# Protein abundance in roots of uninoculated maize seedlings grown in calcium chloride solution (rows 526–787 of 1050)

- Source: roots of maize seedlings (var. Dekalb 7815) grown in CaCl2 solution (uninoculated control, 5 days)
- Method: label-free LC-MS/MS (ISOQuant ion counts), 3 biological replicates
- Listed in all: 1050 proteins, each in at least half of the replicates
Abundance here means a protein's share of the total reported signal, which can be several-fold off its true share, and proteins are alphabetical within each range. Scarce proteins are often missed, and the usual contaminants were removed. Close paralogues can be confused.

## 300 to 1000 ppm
ACT1 (Actin-1); AMADH1B (Aminoaldehyde dehydrogenase 1b); ccoaomt1 (Caffeoyl-CoA 3-O-methyltransferase 1); cl2-2 (Legumin-like protein); expB7 (Beta-expansin 7); GS1-5 (Glutamine synthetase root isozyme 5); LOC100191334 (Retrovirus-related Pol polyprotein LINE-1); LOC100191408 (Heat shock 70 kDa protein, mitochondrial); LOC100191657 (Isocitrate dehydrogenase); LOC100192017 (D-amino-acid transaminase chloroplastic); LOC100193140 (Proteasome subunit alpha type); LOC100193148 (5'-methylthioadenosine/S-adenosylhomocysteine nucleosidase 2); LOC100193263 (40S ribosomal protein S26); LOC100193286 (Putative fructokinase-6 chloroplastic); LOC100194026 (Elongation factor Tu); LOC100216593 (Eukaryotic translation initiation factor 3 subunit B); LOC100217217 (2-Cys peroxiredoxin BAS1 chloroplastic); LOC100217298 (Aldose 1-epimerase).
LOC100272801 (Trans-cinnamate 4-monooxygenase); LOC100272867 (Phosphomannomutase); LOC100273202 (Carboxypeptidase); LOC100273471 (RNA-binding (RRM/RBD/RNP motifs) family protein); LOC100274054 (Fasciclin-like arabinogalactan protein 2); LOC100274265 (Dihydropyrimidine dehydrogenase (NADP(+)) chloroplastic); LOC100274472 (Glutamate-oxaloacetate transaminase5); LOC100274529 (Uricase); LOC100278478 (Sucrose synthase); LOC100279871 (Fumarate hydratase 1 mitochondrial); LOC100279917 (3-oxoacyl-[acyl-carrier-protein] synthase); LOC100279926 (Shepherd-like1); LOC100280296 (Glucose-6-phosphate 1-epimerase); LOC100280644 (Ribose-phosphate pyrophosphokinase 4); LOC100280981 (Pathogenesis-related protein 10); LOC100281110 (Eukaryotic translation initiation factor 3 subunit I); LOC100281241 (V-type proton ATPase subunit C); LOC100281485 (Asparaginyl-tRNA synthetase, cytoplasmic 3).
LOC100281514 (Carboxypeptidase); LOC100281532 (Phenylalanine ammonia-lyase); LOC100281588 (Purple acid phosphatase); LOC100281886 (Cysteine proteinases superfamily protein); LOC100282128 (Short chain alcohol dehydrogenase1); LOC100282447 (Glutathione S-transferase 6); LOC100282567 (Eukaryotic translation initiation factor 6); LOC100282728 (NAD(P)-linked oxidoreductase superfamily protein); LOC100282835 (Protein SRG1); LOC100282953 (40S ribosomal protein S17-4); LOC100283159 (O-methyltransferase ZRP4); LOC100283310 (60S ribosomal protein L11); LOC100283332 (40S ribosomal protein S9-2); LOC100283445 (LL-diaminopimelate aminotransferase chloroplastic); LOC100283785 (Serine/threonine-protein phosphatase 2A 65 kDa regulatory subunit A beta isoform); LOC100284027 (Carnitine racemase/ catalytic); LOC100284080 (Aldolase-type TIM barrel family protein); LOC100284305 (ADP,ATP carrier protein).
LOC100284680 (Rhicadhesin receptor); LOC100284797 (Pectin lyase-like superfamily protein); LOC100284805 (10-deacetylbaccatin III 10-O-acetyltransferase); LOC100284811 (Phosphatase DCR2); LOC100285115 (Phenylalanine ammonia-lyase); LOC100285183 (Subtilisin-like protease); LOC100285374 (Heat shock 70 kDa protein); LOC100285908 (Opaque endosperm7); LOC100285980 (Putative inactive receptor kinase); LOC100285986 (Proteasome subunit alpha type); LOC100304311 (Zn-dependent exopeptidase superfamily protein); LOC100381846 (Glutamate--cysteine ligase chloroplastic); LOC100382103 (26S proteasome non-ATPase regulatory subunit 12 homolog B); LOC100382182 (Pyrophosphate--fructose 6-phosphate 1-phosphotransferase subunit beta); LOC100382290 (Tubulin beta chain); LOC100382413 (Actin-interacting protein 1-2); LOC100382637 (Leukotriene A-4 hydrolase-like protein); LOC100383599 (Dihydrolipoyl dehydrogenase).
LOC100384793 (Alanine aminotransferase9); LOC100501088 (Lipase-like); LOC100501384 (MA3 domain-containing protein); LOC100502273 (Ras-related protein18A1); LOC101202696 (Thiolase1); LOC103631970 (Putative carboxylesterase 15); LOC103634588 (Alpha-L-arabinofuranosidase 1); LOC103639000 (5-pentadecatrienyl resorcinol O-methyltransferase); LOC103643291 (14-3-3-like protein GF14 nu); LOC103644157 (Aldehyde oxidase4); LOC103649688 (Alba DNA/RNA-binding protein); LOC103650331 (Beta-glucosidase 17); LOC103651370 (Ubiquitin-conjugating enzyme E2 36); LOC103652771 (Dirigent protein); LOC103653580 (Peptidyl-prolyl cis-trans isomerase); LOC103654305 (Putative apyrase family protein); LOC103654691 (Uncharacterized protein); LOC541990 (Glutathione S-transferase 3).
LOC542221 (Sulfite reductase1); LOC542334 (Adenylosuccinate synthetase, chloroplastic); LOC542510 (Phosphotransferase); LOC542631 (Glutathione S-transferase GSTU6); nad9 (NADH dehydrogenase subunit 9); NFR (NADH-cytochrome b5 reductase); opr5 (12-oxo-phytodienoic acid reductase5); PAD1 (Proteasome subunit alpha type); PDIL2-1 (Protein disulfide isomerase6); PEP4 (Phosphoenolpyruvate carboxylase 2); PER42 (Peroxidase); ZEAMMB73_Zm00001d001966 (26S proteasome non-ATPase regulatory subunit 7 homolog A); ZEAMMB73_Zm00001d003016 (Phenylalanine ammonia-lyase); ZEAMMB73_Zm00001d003566 (26S proteasome non-ATPase regulatory subunit 11-like protein); ZEAMMB73_Zm00001d005925 (Glucose-6-phosphate isomerase); ZEAMMB73_Zm00001d006221 (Triose phosphate isomerase2); ZEAMMB73_Zm00001d006296 (Valine--tRNA ligase mitochondrial 1); ZEAMMB73_Zm00001d008218 (Coatomer subunit beta).
ZEAMMB73_Zm00001d008739 (2-hydroxyacyl-CoA lyase); ZEAMMB73_Zm00001d009908 (UDP-glucuronic acid decarboxylase 4); ZEAMMB73_Zm00001d010538 (Ras-related protein RABE1c); ZEAMMB73_Zm00001d011867 (Guanosine nucleotide diphosphate dissociation inhibitor); ZEAMMB73_Zm00001d012161 (60S ribosomal protein L5-1 homolog b); ZEAMMB73_Zm00001d012254 (Putative patellin family protein); ZEAMMB73_Zm00001d012407 (Triose phosphate isomerase5); ZEAMMB73_Zm00001d012820 (Outer envelope pore protein 24A chloroplastic); ZEAMMB73_Zm00001d014093 (3-ketoacyl-CoA thiolase 2 peroxisomal); ZEAMMB73_Zm00001d014436 (26S proteasome non-ATPase regulatory subunit 13 homolog A); ZEAMMB73_Zm00001d014983 (Carboxypeptidase); ZEAMMB73_Zm00001d015259 (26S proteasome non-ATPase regulatory subunit 2 homolog); ZEAMMB73_Zm00001d015856 (Citrate synthase); ZEAMMB73_Zm00001d015886 (26S protease regulatory subunit 6B-like protein); ZEAMMB73_Zm00001d015956 (NAD(P)-binding Rossmann-fold superfamily protein); ZEAMMB73_Zm00001d015992 (3-hydroxyacyl-CoA dehydrogenase); ZEAMMB73_Zm00001d016365 (Dihydrolipoamide acetyltransferase component of pyruvate dehydrogenase complex); ZEAMMB73_Zm00001d016402 (Coatomer subunit beta').
ZEAMMB73_Zm00001d016640 (TUDOR-SN protein 1); ZEAMMB73_Zm00001d017239 (RAN GTPase-activating protein 2); ZEAMMB73_Zm00001d018409 (26S protease regulatory subunit 6A homolog A); ZEAMMB73_Zm00001d018479 (NADH dehydrogenase [ubiquinone] 1 alpha subcomplex subunit 9 mitochondrial); ZEAMMB73_Zm00001d018555 (Homoserine kinase); ZEAMMB73_Zm00001d018619 (Peroxidase); ZEAMMB73_Zm00001d018633 (Pyridoxal 5'-phosphate synthase-like subunit PDX1.2); ZEAMMB73_Zm00001d018694 (T-complex protein 1 subunit epsilon); ZEAMMB73_Zm00001d019565 (Aquaporin PIP2-6); ZEAMMB73_Zm00001d020669 (Formate tetrahyrofolate ligase); ZEAMMB73_Zm00001d021529 (Protein C2-DOMAIN ABA-RELATED 4); ZEAMMB73_Zm00001d021546 (Malic enzyme); ZEAMMB73_Zm00001d023222 (Ubiquitin-activating enzyme E1 2); ZEAMMB73_Zm00001d023376 (Aluminum-induced protein homolog1); ZEAMMB73_Zm00001d023749 (Prolyl endopeptidase); ZEAMMB73_Zm00001d025100 (Translation elongation factor EF1A/initiation factor IF2gamma family protein); ZEAMMB73_Zm00001d025690 (Isocitrate dehydrogenase); ZEAMMB73_Zm00001d027539 (Glutathione transferase11).
ZEAMMB73_Zm00001d028436 (V-type proton ATPase subunit a); ZEAMMB73_Zm00001d028474 (Beta-galactosidase); ZEAMMB73_Zm00001d028653 (dTDP-glucose dehydratase homolog csu219); ZEAMMB73_Zm00001d030698 (Uncharacterized protein); ZEAMMB73_Zm00001d030791 (Heparanase-like protein 1); ZEAMMB73_Zm00001d031971 (Vignain); ZEAMMB73_Zm00001d032531 (Membrane steroid-binding protein 1); ZEAMMB73_Zm00001d032947 (Chitinase 1); ZEAMMB73_Zm00001d033554 (Succinate dehydrogenase12); ZEAMMB73_Zm00001d033596 (Proteasome subunit beta type); ZEAMMB73_Zm00001d033983 (Aluminum induced protein with YGL and LRDR motifs); ZEAMMB73_Zm00001d034017 (Exhydrolase II); ZEAMMB73_Zm00001d034022 (Tubulin beta chain); ZEAMMB73_Zm00001d037770 (Phosphoribosylformylglycinamidine cyclo-ligase); ZEAMMB73_Zm00001d037934 (UDP-glucuronic acid decarboxylase 4); ZEAMMB73_Zm00001d038021 (ARM repeat superfamily protein); ZEAMMB73_Zm00001d038776 (Putative mitochondrial-processing peptidase subunit alpha-2 chloroplastic/mitochondrial); ZEAMMB73_Zm00001d040257 (T-complex protein 1 subunit beta).
ZEAMMB73_Zm00001d040314 (Transcription factor Pur-alpha 1); ZEAMMB73_Zm00001d040603 (ATP-citrate synthase beta chain protein 2); ZEAMMB73_Zm00001d041861 (Alpha-galactosidase); ZEAMMB73_Zm00001d041880 (Beta-galactosidase); ZEAMMB73_Zm00001d042398 (Dolichyl-diphosphooligosaccharide--protein glycosyltransferase subunit 2); ZEAMMB73_Zm00001d043195 (Metacaspase-6); ZEAMMB73_Zm00001d044315 (SNF1-related protein kinase regulatory subunit gamma-1-like); ZEAMMB73_Zm00001d044469 (Heterogeneous nuclear ribonucleoprotein A3-like protein 2); ZEAMMB73_Zm00001d045606 (Acyl-coenzyme A oxidase); ZEAMMB73_Zm00001d046260 (NADH dehydrogenase subunit 7); ZEAMMB73_Zm00001d046600 (Proteasome subunit beta type); ZEAMMB73_Zm00001d047638 (Calcium-dependent phosphotriesterase superfamily protein); ZEAMMB73_Zm00001d048102 (Peptidase beta subunit); ZEAMMB73_Zm00001d048627 (ATP-citrate synthase alpha chain protein 3); ZEAMMB73_Zm00001d048696 (Pectin lyase-like superfamily protein); ZEAMMB73_Zm00001d049179 (O-methyltransferase ZRP4); ZEAMMB73_Zm00001d050606 (TUDOR-SN protein 1); ZEAMMB73_Zm00001d050921 (60S ribosomal protein L6).
ZEAMMB73_Zm00001d051211 (Proteasome subunit alpha type); ZEAMMB73_Zm00001d052493 (Aluminum induced protein with YGL and LRDR motifs); ZEAMMB73_Zm00001d052758 (Nicalin); ZEAMMB73_Zm00001d054084 (60S ribosomal protein L9-1).

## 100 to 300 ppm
Ann7 (Annexin); GST1 (Glutathione S-transferase 1); IN2-2 (IN2-2 protein); LOC100174972 (Dhurrinase-like B-glucosidase); LOC100191165 (2-dehydro-3-deoxyphosphooctonate aldolase 2); LOC100192580 (Eukaryotic translation initiation factor 3 subunit G); LOC100217141 (Purple acid phosphatase); LOC100272900 (Malate dehydrogenase); LOC100273032 (26S protease regulatory subunit 8 homolog B); LOC100274307 (4-coumarate--CoA ligase-like 5); LOC100274442 (ADPATP carrier protein 1 mitochondrial); LOC100276369 (Aspartate aminotransferase); LOC100279205 (Tyrosine aminotransferase); LOC100279332 (Aminomethyltransferase); LOC100279923 (NADPH--cytochrome P450 reductase); LOC100280325 (GDP-mannose 3,5-epimerase 2 isoform 1).
LOC100280344 (Agmatine deiminase); LOC100280404 (NADH dehydrogenase [ubiquinone] iron-sulfur protein 1 mitochondrial); LOC100281346 (PTI1-like tyrosine-protein kinase 3); LOC100282100 (26S protease regulatory subunit S10B); LOC100282254 (60S ribosomal protein L13); LOC100282283 (Putative acetyl-CoA acetyltransferase cytosolic 2); LOC100282429 (Putative voltage-gated potassium channel subunit beta); LOC100282748 (Aldehyde dehydrogenase family 7 member B4); LOC100282884 (Dolichyl-diphosphooligosaccharide--protein glycosyltransferase subunit 1); LOC100284045 (Thioredoxin reductase); LOC100285670 (Activator of 90 kDa heat shock protein ATPase); LOC100286245 (3-isopropylmalate dehydratase small subunit 2); LOC100381602 (Nucleoside diphosphate kinase); LOC100382295 (UTP--glucose-1-phosphate uridylyltransferase); LOC100384174 (Adenylate kinase 4); LOC103628960 (Peroxidase).
LOC103629299 (Peptidyl-prolyl cis-trans isomerase); LOC103630689 (Threonine synthase 1 chloroplastic); LOC103631778 (Alanine--glyoxylate aminotransferase 2 homolog 1 mitochondrial); LOC103647355 (Putative leucyl-tRNA synthetase); LOC103649870 (Pectin acetylesterase); LOC103653730 (3-ketoacyl reductase GL8B); LOC542144 (Mitogen-activated protein kinase); LOC542734 (Glutathione transferase5); PER2 (Peroxidase 2); RH2 (Putative RH2 protein); THI1-2 (Thiamine thiazole synthase 2, chloroplastic); ZEAMMB73_Zm00001d001831 (Pyruvate kinase); ZEAMMB73_Zm00001d002326 (Adenosylmethionine aminotransferase1); ZEAMMB73_Zm00001d003707 (Peroxidase); ZEAMMB73_Zm00001d005159 (Spermidine synthase 2); ZEAMMB73_Zm00001d005315 (Calcium-dependent lipid-binding (CaLB domain) family protein).
ZEAMMB73_Zm00001d006036 (Heat shock 70 kDa protein 9 mitochondrial); ZEAMMB73_Zm00001d007075 (Protein transport protein SEC31 homolog B); ZEAMMB73_Zm00001d007187 (Hydroxyproline-rich glycoprotein family protein); ZEAMMB73_Zm00001d007757 (DEAD-box ATP-dependent RNA helicase 52); ZEAMMB73_Zm00001d009850 (Importin subunit alpha); ZEAMMB73_Zm00001d011336 (UBP1-associated protein 2C); ZEAMMB73_Zm00001d011792 (UDP-D-apiose/UDP-D-xylose synthase 2); ZEAMMB73_Zm00001d011854 (Villin-2); ZEAMMB73_Zm00001d017639 (Chitinase 1); ZEAMMB73_Zm00001d018856 (14-3-3-like protein GF14 nu); ZEAMMB73_Zm00001d019062 (Plasma membrane ATPase); ZEAMMB73_Zm00001d024048 (Argininosuccinate synthase chloroplastic); ZEAMMB73_Zm00001d024242 (V-type proton ATPase subunit D); ZEAMMB73_Zm00001d024274 (Obg-like ATPase 1); ZEAMMB73_Zm00001d025413 (40S ribosomal protein S10-1); ZEAMMB73_Zm00001d026429 (3-oxoacyl-synthase III, mRNA).
ZEAMMB73_Zm00001d031132 (Copper transport protein ATX1); ZEAMMB73_Zm00001d032010 (26S proteasome non-ATPase regulatory subunit 3 homolog A); ZEAMMB73_Zm00001d033707 (Microsomal glutathione S-transferase 3); ZEAMMB73_Zm00001d033734 (Coatomer subunit alpha-1); ZEAMMB73_Zm00001d038579 (Phosphoglycerate kinase); ZEAMMB73_Zm00001d038775 (ATP-dependent 6-phosphofructokinase 3); ZEAMMB73_Zm00001d041214 (Plasma membrane ATPase); ZEAMMB73_Zm00001d042088 (Uridine 5'-monophosphate synthase); ZEAMMB73_Zm00001d042625 (Pectinesterase); ZEAMMB73_Zm00001d043682 (WD-repeat protein RBAP2); ZEAMMB73_Zm00001d045706 (Restorer of fertility2); ZEAMMB73_Zm00001d050967 (Isocitrate dehydrogenase); ZEAMMB73_Zm00001d051678 (WD40, G-beta domain containing family protein, family); ZEAMMB73_Zm00001d054107 (FAM10 family protein).